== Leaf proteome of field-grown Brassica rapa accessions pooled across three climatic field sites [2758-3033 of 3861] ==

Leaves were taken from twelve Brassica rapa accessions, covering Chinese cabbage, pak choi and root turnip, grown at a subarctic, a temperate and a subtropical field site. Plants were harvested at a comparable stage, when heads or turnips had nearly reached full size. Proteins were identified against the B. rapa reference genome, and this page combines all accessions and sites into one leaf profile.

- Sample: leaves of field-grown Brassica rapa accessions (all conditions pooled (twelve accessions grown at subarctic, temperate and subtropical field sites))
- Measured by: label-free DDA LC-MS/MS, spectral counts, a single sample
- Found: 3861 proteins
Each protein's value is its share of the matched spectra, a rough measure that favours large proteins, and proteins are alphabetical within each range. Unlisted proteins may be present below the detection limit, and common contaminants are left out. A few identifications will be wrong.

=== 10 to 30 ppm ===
uncharacterized protein LOC103832483 (NP_001288927.1); guanylate-binding protein 2 (XP_009101551.1); mitochondrial amidoxime reducing component 2 (XP_009101646.1); tyrosine--tRNA ligase 2, cytoplasmic (XP_009102916.1); probable aldo-keto reductase 6 (XP_009103955.1); probable LRR receptor-like serine/threonine-protein kinase At4g36180 (XP_009104211.1); guanosine nucleotide diphosphate dissociation inhibitor 2 (XP_009104231.1); serine/threonine-protein kinase BSK1 (XP_009104299.1); proline--tRNA ligase, cytoplasmic (XP_009104370.1); EP1-like glycoprotein 1 (XP_009104566.1); ubiquitin-fold modifier 1 (XP_009104606.1); developmentally-regulated G-protein 2 (XP_009105927.1); dolichyl-diphosphooligosaccharide--protein glycosyltransferase subunit 1A (XP_009106299.1); electron transfer flavoprotein subunit alpha, mitochondrial isoform X1 (XP_009107213.1); photosystem I chlorophyll a/b-binding protein 5, chloroplastic (XP_009107445.1); 2-keto-3-deoxy-L-rhamnonate aldolase (XP_009108227.1); probable enoyl-CoA hydratase 2, mitochondrial (XP_009108274.1); uncharacterized protein LOC103834206 (XP_009108513.1); aminopeptidase M1 (XP_009108815.1); vesicle-associated membrane protein 711 (XP_009108892.1); myrosinase MA1 isoform X1 (XP_009108971.2); nucleoid-associated protein At4g30620, chloroplastic (XP_009108979.1); peroxisomal fatty acid beta-oxidation multifunctional protein AIM1 (XP_009109066.1).
uncharacterized protein At4g28440 (XP_009109093.1); proton pump-interactor 1 isoform X1 (XP_009109133.1); cysteine protease RD19A (XP_009109502.1); heterogeneous nuclear ribonucleoprotein 1 (XP_009109571.1); seipin-2 isoform X1 (XP_009109635.2); ubiquitin-fold modifier-conjugating enzyme 1 (XP_009109797.1); probable methyltransferase PMT2 (XP_009110047.2); uncharacterized protein LOC103835679 isoform X1 (XP_009110114.1); indole glucosinolate O-methyltransferase 4 (XP_009110196.1); uncharacterized protein LOC103836086 (XP_009110563.1); copper chaperone for superoxide dismutase, chloroplastic/cytosolic (XP_009110640.1); UDP-glycosyltransferase 74E2 (XP_009111039.1); pre-mRNA-processing factor 39 isoform X1 (XP_009111127.1); cathepsin B-like protease 2 (XP_009111203.1); probable pectate lyase 20 (XP_009111860.1); quinone oxidoreductase 1 (XP_009112092.1); splicing factor 3B subunit 1 (XP_009112125.1); 14-3-3-like protein GF14 kappa isoform X1 (XP_009112184.1); mitochondrial outer membrane protein porin 2 (XP_009112213.1); transmembrane 9 superfamily member 11 (XP_009112619.2); ABC transporter F family member 3 (XP_009112839.1); 28 kDa ribonucleoprotein, chloroplastic (XP_009113259.1); acyl carrier protein 3, chloroplastic (XP_009113424.1).
nuclear transport factor 2B (XP_009113718.1); T-complex protein 1 subunit epsilon (XP_009113805.1); mitochondrial import receptor subunit TOM9-2 (XP_009113959.1); UDP-glycosyltransferase 73C1 (XP_009114411.2); UDP-N-acetylglucosamine diphosphorylase 1 (XP_009115017.1); pyridoxal 5'-phosphate synthase-like subunit PDX1.2, partial (XP_009115047.2); coatomer subunit beta'-3 isoform X1 (XP_009115100.2); glycine--tRNA ligase, mitochondrial 1 (XP_009115209.2); probable carbohydrate esterase At4g34215 (XP_009115453.1); glutamate decarboxylase 2-like (XP_009115693.1); V-type proton ATPase subunit H (XP_009115735.1); putative receptor-like protein kinase At5g39000 (XP_009115877.1); universal stress protein PHOS32 (XP_009116089.1); CBS domain-containing protein CBSX2, chloroplastic (XP_009116941.1); RAN GTPase-activating protein 1 (XP_009116980.1); polyadenylate-binding protein-interacting protein 4 (XP_009117250.1); 40S ribosomal protein S30 (XP_009117523.1); protein SRC2 homolog (XP_009118327.2); ubiquitin-like modifier-activating enzyme 5 (XP_009118591.1); tropinone reductase homolog At1g07440 (XP_009118960.1); acyl-coenzyme A oxidase 3, peroxisomal (XP_009119069.1); prohibitin-2, mitochondrial (XP_009119355.2); probable beta-D-xylosidase 2 (XP_009119616.1).
uncharacterized protein LOC103845006 (XP_009120082.1); xyloglucan endotransglucosylase/hydrolase protein 22 (XP_009120272.1); beta-glucosidase BoGH3B (XP_009120748.1); outer envelope protein 80, chloroplastic (XP_009120869.2); isocitrate dehydrogenase (XP_009121160.1); protein RISC-INTERACTING CLEARING 3'-5' EXORIBONUCLEASE 1 (XP_009121170.1); farnesoic acid carboxyl-O-methyltransferase (XP_009121205.1); eukaryotic peptide chain release factor subunit 1-3 (XP_009121464.1); splicing factor U2AF-associated protein 2 (XP_009121500.1); uncharacterized protein LOC103846549 (XP_009121737.1); 17.6 kDa class II heat shock protein (XP_009121890.1); uncharacterized protein At1g32220, chloroplastic (XP_009122031.1); spermatogenesis-associated protein 20 isoform X1 (XP_009122064.1); ubiquitin-activating enzyme E1 2 (XP_009122253.1); peroxidase A2 (XP_009122283.1); GDSL esterase/lipase CPRD49 (XP_009122322.1); uncharacterized protein LOC103847353 (XP_009122663.1); protein MODIFIER OF SNC1 11 (XP_009122757.1); glycerol-3-phosphate dehydrogenase SDP6, mitochondrial (XP_009122946.1); syntaxin-71 (XP_009123204.1); uncharacterized protein LOC103848032 (XP_009123270.1); nicalin-1 (XP_009123309.1); oxysterol-binding protein-related protein 3B (XP_009123387.1).
tropinone reductase homolog At2g29300 isoform X1 (XP_009123600.1); uncharacterized protein LOC103848550 isoform X3 (XP_009123682.1); protein SIEVE ELEMENT OCCLUSION A (XP_009124043.2); developmentally-regulated G-protein 3 (XP_009124356.1); vesicle transport v-SNARE 11 (XP_009124507.1); uncharacterized hydrolase YugF isoform X1 (XP_009125078.1); coatomer subunit delta (XP_009125585.1); tropinone reductase homolog At5g06060 (XP_009125632.1); uncharacterized protein At2g39795, mitochondrial (XP_009125792.1); pantothenate kinase 2 (XP_009126332.1); elongation factor 1-beta 2 (XP_009126366.2); T-complex protein 1 subunit beta (XP_009126488.1); indole-3-acetaldehyde oxidase (XP_009126496.1); thiol protease aleurain (XP_009126614.1); actin-depolymerizing factor 4 isoform X1 (XP_009126640.1); 18.1 kDa class I heat shock protein (XP_009126672.1); probable protein phosphatase 2C 59 (XP_009126680.1); UDP-glucuronic acid decarboxylase 3 (XP_009126705.1); myb-like protein X isoform X1 (XP_009126988.2); ATP-dependent zinc metalloprotease FTSH 11, chloroplastic/mitochondrial (XP_009127189.1); farnesoic acid carboxyl-O-methyltransferase (XP_009127488.1); carbamoyl-phosphate synthase small chain, chloroplastic (XP_009127743.1); transmembrane protein 214 (XP_009127825.1).
uncharacterized protein LOC103853041 (XP_009128192.1); pyrophosphate-energized membrane proton pump 2 (XP_009128321.1); P-loop guanosine triphosphatase YjiA (XP_009128420.1); cytochrome P450 89A2 (XP_009128469.1); thioredoxin-like 2-2, chloroplastic (XP_009128576.1); nodulin-related protein 1 (XP_009129093.1); defensin-like protein 1 (XP_009129168.1); cytochrome P450 71B23 isoform X1 (XP_009129560.1); prohibitin-1, mitochondrial (XP_009129573.1); glycylpeptide N-tetradecanoyltransferase 1 (XP_009129706.2); lon protease homolog 1, mitochondrial (XP_009129901.1); phosphoglucan, water dikinase, chloroplastic (XP_009129923.1); beta-galactosidase 6 isoform X1 (XP_009130274.1); ras-related protein RABE1d isoform X1 (XP_009130762.1); asparagine synthetase [glutamine-hydrolyzing] 3 (XP_009131148.1); ER membrane protein complex subunit 4 (XP_009131182.1); uncharacterized protein LOC103855934 (XP_009131232.1); protease Do-like 5, chloroplastic (XP_009131633.1); cinnamyl alcohol dehydrogenase 7 (XP_009131731.1); myosin-17 (XP_009131798.2); non-specific lipid-transfer protein 3 (XP_009132002.1); NAD(P)H-quinone oxidoreductase subunit N, chloroplastic (XP_009132071.1); beta-galactosidase 4 (XP_009132166.1).
dihydrolipoyllysine-residue succinyltransferase component of 2-oxoglutarate dehydrogenase complex 1, mitochondrial (XP_009132404.2); GDSL esterase/lipase At5g55050 (XP_009132410.1); prefoldin subunit 1 (XP_009132589.1); protein SLOW GREEN 1, chloroplastic (XP_009133150.1); outer envelope pore protein 37, chloroplastic (XP_009133648.1); probable pectinesterase/pectinesterase inhibitor 17 (XP_009133718.1); probable pre-mRNA-splicing factor ATP-dependent RNA helicase DEAH3 (XP_009133805.1); pleckstrin homology domain-containing protein 1-like (XP_009133841.1); 60S acidic ribosomal protein P2-1 (XP_009133885.1); 26S proteasome regulatory subunit RPN13 (XP_009133933.1); protein CHAPERONE-LIKE PROTEIN OF POR1, chloroplastic (XP_009134018.1); protein KINESIN LIGHT CHAIN-RELATED 1 (XP_009134209.1); vesicle-fusing ATPase (XP_009134324.1); 40S ribosomal protein S7 (XP_009134685.2); cytochrome P450 89A9 (XP_009134728.1); T-complex protein 1 subunit theta isoform X2 (XP_009134749.2); TPR repeat-containing thioredoxin TTL1 (XP_009134837.1); BAG family molecular chaperone regulator 7 (XP_009134948.1); clathrin heavy chain 2 (XP_009135023.1); serine carboxypeptidase-like 49 (XP_009135107.1); lysine--tRNA ligase, cytoplasmic (XP_009135178.2); putative phosphatidylglycerol/phosphatidylinositol transfer protein DDB_G0282179 (XP_009135183.2); proteasome activator subunit 4 (XP_009135298.1).
peroxidase 42 (XP_009135472.1); outer envelope protein 64, chloroplastic (XP_009135562.1); phospholipase A-2-activating protein (XP_009135602.2); probable inactive serine/threonine-protein kinase fnkC (XP_009135688.1); triphosphate tunnel metalloenzyme 3 (XP_009136199.1); nuclear cap-binding protein subunit 1 (XP_009136214.1); uncharacterized protein LOC103860417 (XP_009136267.1); uncharacterized protein LOC103860816 (XP_009136733.2); berberine bridge enzyme-like 19 (XP_009137152.2); MLP-like protein 328 (XP_009137305.1); glutaredoxin-C5, chloroplastic (XP_009137805.1); fe-S cluster assembly factor HCF101, chloroplastic (XP_009137808.1); uncharacterized protein LOC103861891 (XP_009137850.2); translation initiation factor IF3-4, chloroplastic (XP_009137960.1); AP-4 complex subunit mu (XP_009138216.2); D-2-hydroxyglutarate dehydrogenase, mitochondrial isoform X1 (XP_009138420.1); probable NAD(P)H dehydrogenase (quinone) FQR1-like 2 (XP_009138449.2); (+)-neomenthol dehydrogenase isoform X1 (XP_009138783.1); proteasome subunit beta type-1 (XP_009138810.1); zinc finger BED domain-containing protein DAYSLEEPER-like (XP_009138908.1); 23.6 kDa heat shock protein, mitochondrial (XP_009138970.1); glutathione reductase, chloroplastic isoform X1 (XP_009139226.1); protein DJ-1 homolog A (XP_009139506.1).
probable glucan endo-1,3-beta-glucosidase A6 (XP_009139564.1); cis-3-alkyl-4-alkyloxetan-2-one decarboxylase (XP_009139658.1); probable mitochondrial saccharopine dehydrogenase-like oxidoreductase At5g39410 (XP_009139847.1); ubiquitin-conjugating enzyme E2 4 (XP_009140085.1); bifunctional aspartate aminotransferase and glutamate/aspartate-prephenate aminotransferase (XP_009140341.1); chaperone protein dnaJ A6, chloroplastic (XP_009140346.1); uncharacterized protein LOC103864775 (XP_009140791.1); UDP-D-apiose/UDP-D-xylose synthase 1 (XP_009140830.1); ubiquitin-activating enzyme E1 1 (XP_009141040.2); acyl-coenzyme A thioesterase 9, mitochondrial (XP_009141094.2); probable inactive shikimate kinase like 2, chloroplastic (XP_009141487.1); uncharacterized protein LOC103865641 (XP_009141708.2); uncharacterized protein LOC103865733 (XP_009141829.1); RGS1-HXK1-interacting protein 1 (XP_009142234.1); uncharacterized protein LOC103866517 (XP_009142708.1); probable pectinesterase/pectinesterase inhibitor 17 (XP_009143104.1); RNA helicase aquarius (XP_009143362.1); AMP deaminase (XP_009143405.1); glycine cleavage system H protein 3, mitochondrial (XP_009143678.2); uncharacterized protein LOC103867451 (XP_009143775.1); pre-mRNA-processing factor 19 homolog 2 (XP_009143870.1); molybdate-anion transporter (XP_009143909.2); probable fructokinase-1 (XP_009144211.1).
glutathione S-transferase U5 (XP_009144374.1); probable LRR receptor-like serine/threonine-protein kinase At1g53430 (XP_009144771.1); 4-coumarate--CoA ligase 1 (XP_009144890.1); glycerol-3-phosphate acyltransferase, chloroplastic (XP_009145198.1); proteasome subunit beta type-2-A (XP_009145308.1); UDP-glycosyltransferase 85A2 isoform X1 (XP_009145345.1); cytosolic Fe-S cluster assembly factor NBP35 (XP_009145736.1); protein SLOW GREEN 1, chloroplastic (XP_009145892.1); uncharacterized protein LOC103869630 (XP_009145957.1); pentatricopeptide repeat-containing protein At4g16390, chloroplastic (XP_009146030.1); malonate--CoA ligase isoform X1 (XP_009146164.1); 3-hydroxybutyryl-CoA dehydrogenase (XP_009146270.1); trifunctional UDP-glucose 4,6-dehydratase/UDP-4-keto-6-deoxy-D-glucose 3,5-epimerase/UDP-4-keto-L-rhamnose-reductase RHM3 (XP_009146324.2); GDSL esterase/lipase ESM1 (XP_009146395.1); uncharacterized protein ycf45 (XP_009146840.2); trafficking protein particle complex subunit 6B (XP_009147294.1); signal peptidase complex catalytic subunit SEC11C (XP_009147676.1); glutelin type-B 5 (XP_009148017.1); importin subunit alpha-4 (XP_009148181.2); branched-chain-amino-acid aminotransferase 2, chloroplastic (XP_009148334.1); multiple organellar RNA editing factor 9, chloroplastic (XP_009148480.1); phosphate transporter PHO1 homolog 3 (XP_009148686.1); peptide deformylase 1A, chloroplastic/mitochondrial (XP_009148928.1).
serine-threonine kinase receptor-associated protein (XP_009148941.1); cinnamoyl-CoA reductase 1 (XP_009149037.1); thiosulfate/3-mercaptopyruvate sulfurtransferase 2 isoform X1 (XP_009149076.1); ERAD-associated E3 ubiquitin-protein ligase component HRD3A (XP_009149269.1); photosynthetic NDH subunit of subcomplex B 4, chloroplastic isoform X1 (XP_009149360.1); asparagine synthetase [glutamine-hydrolyzing] (XP_009149924.1); probable inactive purple acid phosphatase 29 (XP_009150375.2); pyruvate kinase, cytosolic isozyme (XP_009150421.1); farnesylcysteine lyase (XP_009150456.1); probable SAL3 phosphatase (XP_009150466.1); succinate dehydrogenase assembly factor 4, mitochondrial (XP_009150701.1); protein EDS1B (XP_009150821.1); cleft lip and palate transmembrane protein 1 homolog (XP_009150890.1); remorin 1.4 (XP_009150904.1); 6-phosphogluconolactonase 3, chloroplastic (XP_009150968.1); probable 6-phosphogluconolactonase 4 (XP_009150969.1); acetolactate synthase 3, chloroplastic (XP_009151430.1); alpha-humulene/(-)-(E)-beta-caryophyllene synthase (XP_009151487.2); eukaryotic translation initiation factor 4B1 (XP_009152060.1); nuclear transport factor 2 isoform X1 (XP_018508853.1); pyrrolidone-carboxylate peptidase (XP_018510322.2); lamin-like protein (XP_018511470.1); NADH-ubiquinone oxidoreductase 20.9 kDa subunit (XP_018512635.1).
post-GPI attachment to proteins factor 3 (XP_018515409.1); probable inactive shikimate kinase like 1, chloroplastic (XP_018515474.1); cullin-associated NEDD8-dissociated protein 1 isoform X1 (XP_033128095.1); AP-2 complex subunit mu isoform X1 (XP_033128266.1); integrin-linked protein kinase 1 (XP_033129286.1); topless-related protein 3 (XP_033129593.1); preprotein translocase subunit SCY1, chloroplastic isoform X1 (XP_033130676.1); sucrose nonfermenting 4-like protein (XP_033133676.1); protein TIC 40, chloroplastic isoform X1 (XP_033138576.1); protein TIC 214 (XP_033138927.1); ATPase 11, plasma membrane-type isoform X1 (XP_033139357.1); syntaxin-132 isoform X1 (XP_033140837.1); bark storage protein A isoform X1 (XP_033141417.1); V-type proton ATPase subunit a3 (XP_033141615.1); binding partner of ACD11 1 (XP_033142013.1); cytochrome P450 81D11 (XP_033142583.1); inactive squalene synthase 2 isoform X4 (XP_033142775.1); DEAD-box ATP-dependent RNA helicase 14 (XP_033143130.1); phosphoglucan phosphatase LSF1, chloroplastic (XP_033143131.1); uncharacterized protein LOC103856850 (XP_033144991.1); nifU-like protein 4, mitochondrial isoform X1 (XP_033147098.1); protein WVD2-like 4 (XP_033147438.1); TSA1-like protein isoform X8 (XP_033148656.1).